== rpsJ (Small ribosomal subunit protein uS10), Flavobacterium johnsoniae ==

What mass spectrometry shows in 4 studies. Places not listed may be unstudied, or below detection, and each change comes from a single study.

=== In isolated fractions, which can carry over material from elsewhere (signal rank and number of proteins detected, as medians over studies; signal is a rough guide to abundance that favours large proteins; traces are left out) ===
  cultured cells, 70S ribosomes	no. 2 of 81 (1 study)
  cultured cells, outer membrane	no. 260 of 1800 (1 study)
  cultured cells, membranes	no. 260 of 1700 (2 studies, 110 to 420)